SAOUHSC_02900, Uncharacterized hydrolase SAOUHSC_02900, Staphylococcus aureus

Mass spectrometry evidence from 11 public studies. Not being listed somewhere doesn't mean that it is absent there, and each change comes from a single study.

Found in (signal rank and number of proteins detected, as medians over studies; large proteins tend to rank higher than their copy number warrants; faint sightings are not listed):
- cultured cells; rank 480 of 1500 (8 studies, middle half 260 to 670)

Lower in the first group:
- ciprofloxacin-resistant Staphylococcus aureus (strain NCTC 8325 background) vs ciprofloxacin-sensitive Staphylococcus aureus (strain NCTC 8325 background); ciprofloxacin-resistant vs ciprofloxacin-sensitive strain, both in TSB medium: 1.6× (n=3)
- Staphylococcus aureus USA300 JE2 strains grown in Mueller-Hinton broth; monensin-resistant mutant 2 vs susceptible parent strain: 8× (n=2)
- Staphylococcus aureus USA300 JE2 strains grown in Mueller-Hinton broth; monensin-resistant mutant 4 vs susceptible parent strain: 8.7× (n=2)

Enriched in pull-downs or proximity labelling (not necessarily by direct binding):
- probe-labelled lysate of Staphylococcus aureus NCTC 8325 cells, enriched on avidin beads; 10 uM ML293 probe vs DMSO: 33× (n=4)
- streptavidin pull-downs of desthiobiotin-clicked proteins from Staphylococcus aureus NCTC 8325 cells; MpPPyneOX probe pull-down vs DMSO control pull-down: 8.4× (n=3)